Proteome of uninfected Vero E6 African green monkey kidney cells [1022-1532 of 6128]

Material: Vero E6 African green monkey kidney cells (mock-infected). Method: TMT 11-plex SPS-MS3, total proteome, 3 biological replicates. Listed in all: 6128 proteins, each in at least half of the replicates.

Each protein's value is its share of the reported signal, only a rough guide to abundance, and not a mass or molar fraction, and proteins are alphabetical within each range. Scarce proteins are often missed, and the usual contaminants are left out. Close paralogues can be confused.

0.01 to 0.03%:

| gene | protein name |
| --- | --- |
| A0A0D9R1K8 | BolA-like protein 2 |
| A0A0D9R4K6 | Signal recognition particle 14 kDa protein |
| A0A0D9R6G9 | Cystatin domain-containing protein |
| A0A0D9R7L9 | RRM domain-containing protein |
| A0A0D9R8Q0 | Discs large MAGUK scaffold protein 1 |
| A0A0D9RA19 | Aldo_ket_red domain-containing protein |
| A0A0D9REE3 | Aldedh domain-containing protein |
| A0A0D9RFF1 | ANK_REP_REGION domain-containing protein |
| A0A0D9RKX5 | SET nuclear proto-oncogene |
| A0A0D9RLE5 | FABP domain-containing protein |
| A0A0D9RLK7 | V-type proton ATPase subunit D |
| A0A0D9RQK3 | small monomeric GTPase |
| A0A0D9RQN1 | Cytochrome c oxidase subunit 7C, mitochondrial |
| A0A0D9RZ81 | Creatine kinase B-type |
| A0A0D9S0E7 | non-specific serine/threonine protein kinase |
| A0A0D9S146 | SCY1 like pseudokinase 2 |
| A0A0D9S3C9 | Ribosomal protein L19 |
| A0A0D9S7X1 | Histone deacetylase 1 |
| A0A0D9S814 | ATPase inhibitor, mitochondrial |
| A0A0D9S9R8 | Histone H2A |
| A0A0D9SAE6 | Ribosomal_L18_c domain-containing protein |
| A0A0D9SAW4 | Tubulin-specific chaperone A |
| A0A0D9SBL4 | S10_plectin domain-containing protein |
| A0A0D9SBM5 | Small nuclear ribonucleoprotein E |
| A0A0D9SCD2 | Pre-mRNA-splicing factor RBM22 |
| A0A0D9SCR9 | Large ribosomal subunit protein eL31 |
| A0A0D9SD64 | CSP domain-containing protein |
| A0A0D9SD96 | Cytochrome c domain-containing protein |
| A0A0D9SDJ1 | 40S ribosomal protein S25 |
| AACS | Acetoacetyl-CoA synthetase |
| AARSD1 | AA_TRNA_LIGASE_II_ALA domain-containing protein |
| ABCF2 | ATP-binding cassette sub-family F member 2 |
| ACAD9 | Acyl-CoA dehydrogenase family member 9 |
| ACADSB | Acyl-CoA dehydrogenase short/branched chain |
| ACADVL | Acyl-CoA dehydrogenase very long chain |
| ACE | Angiotensin-converting enzyme |
| ACP1 | LMWPc domain-containing protein |
| ACSF2 | Acyl-CoA synthetase family member 2 |
| ADD1 | Adducin 1 |
| ADGRG6 | Adhesion G protein-coupled receptor G6 |
| ADNP | Activity dependent neuroprotector homeobox |
| ADRM1 | Adhesion regulating molecule 1 |
| AHCTF1 | AT-hook containing transcription factor 1 |
| AIMP2 | Aminoacyl tRNA synthetase complex interacting multifunctional protein 2 |
| ALDH6A1 | Aldehyde dehydrogenase 6 family member A1 |
| ALPK2 | Alpha kinase 2 |
| ANKFY1 | Ankyrin repeat and FYVE domain containing 1 |
| ANKRD17 | Ankyrin repeat domain 17 |
| ANLN | Anillin actin binding protein |
| ANXA3 | Annexin |
| AP1M1 | AP-1 complex subunit mu-1 |
| AP2M1 | Adaptor related protein complex 2 subunit mu 1 |
| AP3D1 | AP-3 complex subunit delta |
| AP3M1 | AP-3 complex subunit mu-1 |
| APLP2 | Amyloid beta precursor like protein 2 |
| APOA1BP | NAD(P)H-hydrate epimerase |
| APPL1 | Adaptor protein, phosphotyrosine interacting with PH domain and leucine zipper 1 |
| ARF3 | ADP ribosylation factor 3 |
| ARFGEF1 | ADP ribosylation factor guanine nucleotide exchange factor 1 |
| ARHGAP1 | Rho GTPase activating protein 1 |
| ARHGEF1 | Rho guanine nucleotide exchange factor 1 |
| ARID1A | AT-rich interaction domain 1A |
| ARIH1 | RBR-type E3 ubiquitin transferase |
| ARL3 | ADP ribosylation factor like GTPase 3 |
| ARMC8 | Armadillo repeat containing 8 |
| ARMCX3 | Armadillo repeat containing X-linked 3 |
| ASH2L | ASH2 like, histone lysine methyltransferase complex subunit |
| ATG5 | Autophagy protein 5 |
| ATL3 | Atlastin GTPase 3 |
| ATP6V0A1 | V-type proton ATPase subunit a |
| ATP6V1E1 | ATPase H+ transporting V1 subunit E1 |
| AZIN2 | Antizyme inhibitor 2 |
| BAG2 | BCL2 associated athanogene 2 |
| BASP1 | Brain abundant membrane attached signal protein 1 |
| BCAM | Basal cell adhesion molecule (Lutheran blood group) |
| BCAS2 | BCAS2 pre-mRNA processing factor |
| BMI1 | RING-type domain-containing protein |
| BMS1 | BMS1 ribosome biogenesis factor |
| BPNT1 | 3'(2'), 5'-bisphosphate nucleotidase 1 |
| BTF3L4 | Transcription factor BTF3 |
| BZW1 | Basic leucine zipper and W2 domains 1 |
| C11orf58 | Chromosome 11 open reading frame 58 |
| C12orf75 | Chromosome 12 open reading frame 75 |
| C5orf51 | Chromosome 5 open reading frame 51 |
| CALCOCO2 | Calcium binding and coiled-coil domain 2 |
| CALM1 | Calmodulin 1 |
| CANT1 | Calcium activated nucleotidase 1 |
| CAPN1 | Calpain 1 |
| CAPN7 | Calpain 7 |
| CAPRIN1 | Cell cycle associated protein 1 |
| CAPZA1 | F-actin-capping protein subunit alpha |
| CARS | Cysteinyl-tRNA synthetase |
| CASP7 | Caspase 7 |
| CBS | Cystathionine beta-synthase |
| CBX5 | Chromobox 5 |
| CD109 | CD109 molecule |
| CD44 | CD44 molecule (Indian blood group) |
| CDC27 | Cell division cycle 27 |
| CDK2 | Cyclin dependent kinase 2 |
| CEP55 | Centrosomal protein 55 |
| CFL2 | Cofilin 2 |
| CHAF1A | Chromatin assembly factor 1 subunit A |
| CHAF1B | Chromatin assembly factor 1 subunit B |
| CHCHD4 | Coiled-coil-helix-coiled-coil-helix domain containing 4 |
| CHD3 | Chromodomain helicase DNA binding protein 3 |
| CHMP1A | Charged multivesicular body protein 1A |
| CHMP5 | Charged multivesicular body protein 5 |
| CIAPIN1 | Anamorsin |
| CIT | Citron Rho-interacting kinase |
| CLPP | ATP-dependent Clp protease proteolytic subunit |
| CLTB | Clathrin light chain |
| CNN1 | Calponin |
| CNOT1 | CCR4-NOT transcription complex subunit 1 |
| COL6A2 | Collagen type VI alpha 2 chain |
| COLEC12 | Collectin subfamily member 12 |
| COLGALT1 | Collagen beta(1-O)galactosyltransferase 1 |
| COMMD6 | COMM domain containing 6 |
| COPS6 | COP9 signalosome subunit 6 |
| COTL1 | Coactosin like F-actin binding protein 1 |
| COX5A | Cytochrome c oxidase subunit 5A |
| CPSF1 | Cleavage and polyadenylation specific factor 1 |
| CPT2 | Carnitine palmitoyltransferase 2 |
| CRELD1 | Cysteine rich with EGF like domains 1 |
| CRTAP | Cartilage associated protein |
| CRYZL1 | Crystallin zeta like 1 |
| CSK | Tyrosine-protein kinase |
| CSNK2A2 | Casein kinase 2 alpha 2 |
| CSPG4 | Chondroitin sulfate proteoglycan 4 |
| CSTF2 | Cleavage stimulation factor subunit 2 |
| CTH | Cystathionine gamma-lyase |
| CTNNB1 | Catenin beta 1 |
| CTNND1 | Catenin delta 1 |
| CTR9 | CTR9 homolog, Paf1/RNA polymerase II complex component |
| CTSZ | Cathepsin Z |
| CUL1 | Cullin 1 |
| CXorf38 | Chromosome X open reading frame 38 |
| DCPS | Decapping enzyme, scavenger |
| DDA1 | DET1 and DDB1 associated 1 |
| DDAH1 | Dimethylarginine dimethylaminohydrolase 1 |
| DDB2 | Damage specific DNA binding protein 2 |
| DFFA | DNA fragmentation factor subunit alpha |
| DHX29 | ATP-dependent RNA helicase DHX29 |
| DLGAP4 | DLG associated protein 4 |
| DLGAP5 | DLG associated protein 5 |
| DNAJB11 | J domain-containing protein |
| DNAJC10 | DnaJ homolog subfamily C member 10 |
| DNM2 | Dynamin 2 |
| DNMT1 | DNA (cytosine-5)-methyltransferase |
| DPP4 | Dipeptidyl peptidase 4 |
| DPYSL2 | Dihydropyrimidinase like 2 |
| DRG2 | Developmentally regulated GTP binding protein 2 |
| EDF1 | Endothelial differentiation related factor 1 |
| EGLN1 | Egl-9 family hypoxia inducible factor 1 |
| EHD4 | EH domain containing 4 |
| EIF3B | Eukaryotic translation initiation factor 3 subunit B |
| EIF3D | Eukaryotic translation initiation factor 3 subunit D |
| EIF3E | Eukaryotic translation initiation factor 3 subunit E |
| EPCAM | Epithelial cell adhesion molecule |
| EPS15L1 | Epidermal growth factor receptor pathway substrate 15 like 1 |
| ERAL1 | Era like 12S mitochondrial rRNA chaperone 1 |
| ERCC5 | ERCC excision repair 5, endonuclease |
| ERCC6L | ERCC excision repair 6 like, spindle assembly checkpoint helicase |
| ERH | Enhancer of rudimentary homolog |
| ERLEC1 | Endoplasmic reticulum lectin 1 |
| ESYT2 | Extended synaptotagmin 2 |
| ETFA | Electron transfer flavoprotein subunit alpha |
| EXOC4 | Exocyst complex component 4 |
| EXOC5 | Exocyst complex component 5 |
| EXOSC10 | Exosome component 10 |
| EXOSC7 | Exosome component 7 |
| FAHD2A | Fumarylacetoacetate hydrolase domain containing 2A |
| FAM136A | Family with sequence similarity 136 member A |
| FAM3A | Family with sequence similarity 3 member A |
| FBLN1 | Fibulin-1 |
| FDXR | NADPH:adrenodoxin oxidoreductase, mitochondrial |
| FKBP15 | Peptidylprolyl isomerase |
| FKBP1A | Peptidylprolyl isomerase |
| FKBP2 | Peptidylprolyl isomerase |
| FKBP9 | Peptidylprolyl isomerase |
| FLII | FLII actin remodeling protein |
| FLOT1 | Flotillin |
| FSCN1 | Fascin |
| GALK1 | Galactokinase 1 |
| GATD1 | Glutamine amidotransferase like class 1 domain containing 1 |
| GBE1 | 1,4-alpha-glucan branching enzyme 1 |
| GLG1 | Golgi glycoprotein 1 |
| GLO1 | Lactoylglutathione lyase |
| GM2A | GM2 ganglioside activator |
| GNA11 | G protein subunit alpha 11 |
| GNL1 | G protein nucleolar 1 (putative) |
| GNL3 | G protein nucleolar 3 |
| GOLGA3 | Golgin A3 |
| GOLGA5 | Golgin A5 |
| GOLIM4 | Golgi integral membrane protein 4 |
| GORASP2 | Golgi reassembly stacking protein 2 |
| GPHN | Molybdopterin molybdenumtransferase |
| GPRIN1 | G protein regulated inducer of neurite outgrowth 1 |
| GRB2 | Growth factor receptor bound protein 2 |
| GSR | Glutathione-disulfide reductase |
| GSTP1 | Glutathione S-transferase pi 1 |
| GTF3C2 | General transcription factor IIIC subunit 2 |
| GTF3C5 | General transcription factor IIIC subunit 5 |
| GTPBP10 | GTP binding protein 10 |
| H1F0 | H1 histone family member 0 |
| H1FX | H1 histone family member X |
| HADHB | Hydroxyacyl-CoA dehydrogenase trifunctional multienzyme complex subunit beta |
| HCCS | Cytochrome c heme lyase |
| HCFC1 | Host cell factor C1 |
| HEXA | Beta-hexosaminidase |
| HINT2 | Histidine triad nucleotide binding protein 2 |
| HK1 | Hexokinase 1 |
| HMGCS1 | 3-hydroxy-3-methylglutaryl coenzyme A synthase |
| HMGN1 | High mobility group nucleosome binding domain 1 |
| HMGN4 | High mobility group nucleosomal binding domain 4 |
| HNRNPH1 | Heterogeneous nuclear ribonucleoprotein H1 |
| HNRNPH2 | Heterogeneous nuclear ribonucleoprotein H2 |
| HNRNPR | Heterogeneous nuclear ribonucleoprotein R |
| HSDL2 | Hydroxysteroid dehydrogenase like 2 |
| HSPA4L | Heat shock protein family A (Hsp70) member 4 like |
| IDE | Insulin degrading enzyme |
| IDH3A | Isocitrate dehydrogenase |
| IGFBP3 | Insulin like growth factor binding protein 3 |
| INF2 | Inverted formin, FH2 and WH2 domain containing |
| INTS14 | Integrator complex subunit 14 |
| IPO9 | Importin 9 |
| ISCU | Iron-sulfur cluster assembly enzyme |
| ITGA5 | Integrin subunit alpha 5 |
| IVD | Isovaleryl-CoA dehydrogenase |
| JPT2 | Jupiter microtubule associated homolog 2 |
| KIF13B | Kinesin family member 13B |
| KIF15 | Kinesin family member 15 |
| KIF1B | Kinesin family member 1B |
| KIF1BP | KIF1 binding protein |
| KIF20B | Kinesin family member 20B |
| KIF2A | Kinesin-like protein |
| KLC2 | Kinesin light chain 2 |
| KYAT3 | Kynurenine aminotransferase 3 |
| LACTB | Lactamase beta |
| LARP4B | La ribonucleoprotein domain family member 4B |
| LCLAT1 | Lysocardiolipin acyltransferase 1 |
| LIG3 | DNA ligase |
| LMO7 | LIM domain 7 |
| LRWD1 | Leucine rich repeats and WD repeat domain containing 1 |
| LSM12 | LSM12 homolog |
| LYAR | Ly1 antibody reactive |
| M6PR | Mannose-6-phosphate receptor, cation dependent |
| MAIP1 | Matrix AAA peptidase interacting protein 1 |
| MAP1S | Microtubule associated protein 1S |
| MAPK3 | Mitogen-activated protein kinase |
| MCCC2 | Methylcrotonoyl-CoA carboxylase 2 |
| MCM2 | DNA helicase |
| MECR | Mitochondrial trans-2-enoyl-CoA reductase |
| MEPCE | Methylphosphate capping enzyme |
| METAP2 | Methionine aminopeptidase 2 |
| METTL9 | Methyltransferase like 9 |
| MFAP1 | Microfibril associated protein 1 |
| MGME1 | Mitochondrial genome maintenance exonuclease 1 |
| MICALL1 | MICAL like 1 |
| MLEC | Malectin |
| MMS19 | MMS19 homolog, cytosolic iron-sulfur assembly component |
| MOB1B | MOB kinase activator 1B |
| MORF4L2 | Mortality factor 4 like 2 |
| MRI1 | Methylthioribose-1-phosphate isomerase |
| MRPL28 | Mitochondrial ribosomal protein L28 |
| MRPL37 | Mitochondrial ribosomal protein L37 |
| MRPL40 | Mitochondrial ribosomal protein L40 |
| MRPS10 | Mitochondrial ribosomal protein S10 |
| MRPS12 | Mitochondrial ribosomal protein S12 |
| MRPS18A | Mitochondrial ribosomal protein S18A |
| MRPS27 | Mitochondrial ribosomal protein S27 |
| MRTFB | Myocardin related transcription factor B |
| MTA1 | Metastasis associated 1 |
| MTDH | Metadherin |
| MTERF3 | Mitochondrial transcription termination factor 3 |
| MTPN | Myotrophin |
| MYBBP1A | MYB binding protein 1a |
| MYCBP | MYC binding protein |
| MYO1B | Myosin IB |
| NAA35 | N(alpha)-acetyltransferase 35, NatC auxiliary subunit |
| NAMPT | Nicotinamide phosphoribosyltransferase |
| NAPG | NSF attachment protein gamma |
| NAPRT | Nicotinate phosphoribosyltransferase |
| NCAM1 | Neural cell adhesion molecule 1 |
| NCAPD3 | Condensin-2 complex subunit D3 |
| NDUFA2 | NADH dehydrogenase [ubiquinone] 1 alpha subcomplex subunit 2 |
| NDUFAB1 | Acyl carrier protein |
| NDUFC2 | NADH dehydrogenase [ubiquinone] 1 subunit C2 |
| NDUFS1 | NADH:ubiquinone oxidoreductase core subunit S1 |
| NELFB | Negative elongation factor complex member B |
| NEMF | Nuclear export mediator factor |
| NF1 | Neurofibromin 1 |
| NHLRC2 | NHL repeat containing 2 |
| NIFK | Nucleolar protein interacting with the FHA domain of MKI67 |
| NMI | N-myc and STAT interactor |
| NOB1 | RNA-binding protein NOB1 |
| NOP14 | NOP14 nucleolar protein |
| NOP16 | Nucleolar protein 16 |
| NPC1 | NPC intracellular cholesterol transporter 1 |
| NRAS | NRAS proto-oncogene, GTPase |
| NRBP1 | Nuclear receptor binding protein 1 |
| NT5C3A | 5'-nucleotidase |
| NUDCD1 | NudC domain containing 1 |
| NUDT12 | Nudix hydrolase 12 |
| NUDT21 | Cleavage and polyadenylation specificity factor subunit 5 |
| NUFIP2 | Nuclear FMR1 interacting protein 2 |
| NUP188 | Nucleoporin 188 |
| NUP37 | Nucleoporin 37 |
| NUP50 | Nucleoporin 50 |
| NUP54 | Nucleoporin 54 |
| NUP62 | Nucleoporin 62 |
| NUP85 | Nuclear pore complex protein Nup85 |
| NUP88 | Nucleoporin 88 |
| OARD1 | O-acyl-ADP-ribose deacylase 1 |
| OPA1 | OPA1 mitochondrial dynamin like GTPase |
| OSBPL2 | Oxysterol-binding protein |
| OTULIN | OTU deubiquitinase with linear linkage specificity |
| P3H1 | Prolyl 3-hydroxylase 1 |
| PABPN1 | Poly(A) binding protein nuclear 1 |
| PAFAH1B1 | Platelet activating factor acetylhydrolase 1b regulatory subunit 1 |
| PAFAH1B2 | Platelet activating factor acetylhydrolase 1b catalytic subunit 2 |
| PARN | Poly(A)-specific ribonuclease |
| PCBP1 | Poly(rC) binding protein 1 |
| PCF11 | PCF11 cleavage and polyadenylation factor subunit |
| PCYT2 | Phosphate cytidylyltransferase 2, ethanolamine |
| PDCD6 | Programmed cell death 6 |
| PDXDC1 | Pyridoxal dependent decarboxylase domain containing 1 |
| PEPD | Peptidase D |
| PFKFB2 | 6-phosphofructo-2-kinase/fructose-2,6-biphosphatase 2 |
| PGAM5 | PGAM family member 5, mitochondrial serine/threonine protein phosphatase |
| PGLS | 6-phosphogluconolactonase |
| PHF14 | PHD finger protein 14 |
| PHF3 | PHD finger protein 3 |
| PHF5A | PHD finger protein 5A |
| PHGDH | D-3-phosphoglycerate dehydrogenase |
| PIK3CB | Phosphatidylinositol-4,5-bisphosphate 3-kinase catalytic subunit beta |
| PIP4K2A | Phosphatidylinositol-5-phosphate 4-kinase type 2 alpha |
| PIPOX | Pipecolic acid and sarcosine oxidase |
| PITPNB | Phosphatidylinositol transfer protein beta |
| PLCB3 | 1-phosphatidylinositol 4,5-bisphosphate phosphodiesterase |
| PLXNB2 | Plexin B2 |
| PNO1 | Partner of NOB1 homolog |
| POFUT1 | Protein O-fucosyltransferase 1 |
| POGLUT3 | Protein O-glucosyltransferase 3 |
| POLA1 | DNA polymerase |
| POLA2 | DNA polymerase alpha subunit B |
| POLD1 | DNA polymerase |
| POLDIP2 | DNA polymerase delta interacting protein 2 |
| POLDIP3 | DNA polymerase delta interacting protein 3 |
| POLR1A | RNA polymerase I subunit A |
| POLR2B | DNA-directed RNA polymerase subunit beta |
| POLR2G | RNA polymerase II subunit G |
| POR | NADPH--cytochrome P450 reductase |
| PPA2 | inorganic diphosphatase |
| PPIL1 | Peptidyl-prolyl cis-trans isomerase |
| PPP1R9A | Protein phosphatase 1 regulatory subunit 9A |
| PPP3R1 | Protein phosphatase 3 regulatory subunit B, alpha |
| PRDX4 | Peroxiredoxin 4 |
| PREP | Prolyl endopeptidase |
| PRKCA | Protein kinase C |
| PRPF40A | Pre-mRNA processing factor 40 homolog A |
| PSMD7 | Proteasome 26S subunit, non-ATPase 7 |
| PSMG3 | Proteasome assembly chaperone 3 |
| PTGFRN | Prostaglandin F2 receptor inhibitor |
| PTPA | Serine/threonine-protein phosphatase 2A activator |
| PTPN12 | Tyrosine-protein phosphatase non-receptor type 12 |
| PTPN23 | Protein tyrosine phosphatase non-receptor type 23 |
| PTPRK | Protein tyrosine phosphatase receptor type K |
| PUM1 | Pumilio RNA binding family member 1 |
| PURB | Purine rich element binding protein B |
| QSOX2 | Sulfhydryl oxidase |
| RAB7A | RAB7A, member RAS oncogene family |
| RAB8A | RAB8A, member RAS oncogene family |
| RAC1 | Rac family small GTPase 1 |
| RAD21 | RAD21 cohesin complex component |
| RAD23A | RAD23 homolog A, nucleotide excision repair protein |
| RAE1 | Ribonucleic acid export 1 |
| RAN | GTP-binding nuclear protein Ran |
| RAPH1 | Ras association (RalGDS/AF-6) and pleckstrin homology domains 1 |
| RAVER1 | Ribonucleoprotein, PTB binding 1 |
| RBBP7 | RB binding protein 7, chromatin remodeling factor |
| RBM26 | RNA binding motif protein 26 |
| RBMS1 | RNA binding motif single stranded interacting protein 1 |
| RC3H1 | Ring finger and CCCH-type domains 1 |
| REPS1 | RALBP1 associated Eps domain containing 1 |
| REXO2 | RNA exonuclease 2 |
| RFC2 | Replication factor C subunit 2 |
| RPAP3 | RNA polymerase II associated protein 3 |
| RPL30 | Ribosomal protein L30 |
| RPN2 | Dolichyl-diphosphooligosaccharide--protein glycosyltransferase subunit 2 |
| RPS21 | 40S ribosomal protein S21 |
| RPS24 | 40S ribosomal protein S24 |
| RPSA | 40S ribosomal protein SA |
| RRAGC | Ras related GTP binding C |
| RRP12 | Ribosomal RNA processing 12 homolog |
| RRP8 | Ribosomal RNA-processing protein 8 |
| RRP9 | Ribosomal RNA processing 9, U3 small nucleolar RNA binding protein |
| RTF1 | RTF1 homolog, Paf1/RNA polymerase II complex component |
| RTL1 | Retrotransposon Gag like 1 |
| RTRAF | RNA transcription, translation and transport factor |
| RUVBL2 | RuvB-like helicase |
| SAAL1 | Serum amyloid A like 1 |
| SACM1L | SAC1 like phosphatidylinositide phosphatase |
| SAFB2 | Scaffold attachment factor B2 |
| SAMM50 | SAMM50 sorting and assembly machinery component |
| SAP18 | Sin3A associated protein 18 |
| SARNP | SAP domain containing ribonucleoprotein |
| SART1 | Spliceosome associated factor 1, recruiter of U4/U6.U5 tri-snRNP |
| SART3 | Spliceosome associated factor 3, U4/U6 recycling protein |
| SCAF1 | SR-related CTD associated factor 1 |
| SCPEP1 | Carboxypeptidase |
| SCRIB | Scribble planar cell polarity protein |
| SCYL1 | SCY1 like pseudokinase 1 |
| SEC16A | Protein transport protein sec16 |
| SEPHS1 | Selenophosphate synthetase 1 |
| SH3BGRL | SH3 domain-binding glutamic acid-rich-like protein |
| SH3GL1 | SH3 domain containing GRB2 like 1, endophilin A2 |
| SHMT1 | Serine hydroxymethyltransferase |
| SHMT2 | Serine hydroxymethyltransferase |
| SLC16A3 | Solute carrier family 16 member 3 |
| SLC25A13 | Solute carrier family 25 member 13 |
| SLC39A10 | Solute carrier family 39 member 10 |
| SLC7A5 | Solute carrier family 7 member 5 |
| SLTM | SAFB like transcription modulator |
| SMARCA1 | SWI/SNF related, matrix associated, actin dependent regulator of chromatin, subfamily a, member 1 |
| SMARCC2 | SWI/SNF related, matrix associated, actin dependent regulator of chromatin subfamily c member 2 |
| SMARCD2 | SWI/SNF related, matrix associated, actin dependent regulator of chromatin, subfamily d, member 2 |
| SMCHD1 | Structural maintenance of chromosomes flexible hinge domain containing 1 |
| SMS | Spermine synthase |
| SMYD5 | SMYD family member 5 |
| SNCA | Alpha-synuclein |
| SNRNP70 | Small nuclear ribonucleoprotein U1 subunit 70 |
| SOAT1 | O-acyltransferase |
| SORD | Sorbitol dehydrogenase |
| SPC25 | SPC25 component of NDC80 kinetochore complex |
| SPP1 | Secreted phosphoprotein 1 |
| SPTLC1 | Serine palmitoyltransferase long chain base subunit 1 |
| SRFBP1 | Serum response factor binding protein 1 |
| SRP72 | Signal recognition particle subunit SRP72 |
| SRSF11 | Serine and arginine rich splicing factor 11 |
| SRSF9 | Serine and arginine rich splicing factor 9 |
| SSR1 | Signal sequence receptor subunit 1 |
| SSRP1 | FACT complex subunit SSRP1 |
| SUCLG2 | Succinate--CoA ligase |
| SUGP2 | SURP and G-patch domain containing 2 |
| SUN2 | Sad1 and UNC84 domain containing 2 |
| SUPT5H | Transcription elongation factor SPT5 |
| SUPT6H | Transcription elongation factor spt6 |
| SWAP70 | Switching B cell complex subunit SWAP70 |
| SYNPO | Synaptopodin |
| TAFA4 | TAFA chemokine like family member 4 |
| TBC1D13 | TBC1 domain family member 13 |
| TBCE | CAP-Gly domain-containing protein |
| TCEA1 | Transcription elongation factor A1 |
| TEAD1 | TEA domain transcription factor 1 |
| THOC5 | THO complex 5 |
| TLN2 | Talin 2 |
| TM9SF2 | Transmembrane 9 superfamily member |
| TMED4 | Transmembrane p24 trafficking protein 4 |
| TMED7 | Transmembrane p24 trafficking protein 7 |
| TNPO1 | Transportin 1 |
| TOMM22 | Mitochondrial import receptor subunit TOM22 homolog |
| TOR1A | Torsin family 1 member A |
| TOR1AIP1 | Torsin 1A interacting protein 1 |
| TP53I3 | Tumor protein p53 inducible protein 3 |
| TPBG | Trophoblast glycoprotein |
| TPD52L2 | TPD52 like 2 |
| TRIP10 | Thyroid hormone receptor interactor 10 |
| TTC4 | Tetratricopeptide repeat domain 4 |
| TXNDC12 | Thioredoxin domain containing 12 |
| TXNDC5 | Thioredoxin domain containing 5 |
| TYW3 | tRNA-yW synthesizing protein 3 homolog |
| U2AF2 | U2 snRNP auxiliary factor large subunit |
| UBAP2 | Ubiquitin associated protein 2 |
| UBAP2L | Ubiquitin associated protein 2 like |
| UBASH3B | Ubiquitin associated and SH3 domain containing B |
| UBE2I | Ubiquitin conjugating enzyme E2 I |
| UBE2M | Ubiquitin conjugating enzyme E2 M |
| UBR5 | Ubiquitin protein ligase E3 component n-recognin 5 |
| UCHL1 | Ubiquitin carboxyl-terminal hydrolase |
| UFM1 | Ubiquitin fold modifier 1 |
| UGP2 | UTP--glucose-1-phosphate uridylyltransferase |
| UPF3B | UPF3B regulator of nonsense mediated mRNA decay |
| UROS | Uroporphyrinogen III synthase |
| USP14 | Ubiquitin carboxyl-terminal hydrolase |
| USP22 | Ubiquitin carboxyl-terminal hydrolase |
| USP5 | Ubiquitin carboxyl-terminal hydrolase |
| UTP23 | UTP23 small subunit processome component |
| VAMP7 | Vesicle associated membrane protein 7 |
| VDAC3 | Voltage dependent anion channel 3 |
| VPS13C | Vacuolar protein sorting 13 homolog C |
| VPS26A | VPS26, retromer complex component A |
| VPS28 | Vacuolar protein sorting-associated protein 28 homolog |
| VPS29 | Vacuolar protein sorting-associated protein 29 |
| VPS4B | Vacuolar protein sorting 4 homolog B |
| VTA1 | Vesicle trafficking 1 |
| WASHC4 | WASH complex subunit 4 |
| WASHC5 | WASH complex subunit 5 |
| WDR48 | WD repeat domain 48 |
| WDR61 | WD repeat domain 61 |
| WDR92 | WD repeat domain 92 |
| WNK1 | WNK lysine deficient protein kinase 1 |
| XAB2 | XPA binding protein 2 |
| XPC | XPC complex subunit, DNA damage recognition and repair factor |
| XPO5 | Exportin 5 |
| XPOT | Exportin-T |
| YWHAE | Tyrosine 3-monooxygenase/tryptophan 5-monooxygenase activation protein epsilon |
| YWHAH | Tyrosine 3-monooxygenase/tryptophan 5-monooxygenase activation protein eta |
| ZC3HAV1L | Zinc finger CCCH-type containing, antiviral 1 like |
| ZNF638 | Zinc finger protein 638 |
| ZWILCH | Zwilch kinetochore protein |
| ZYX | Zyxin |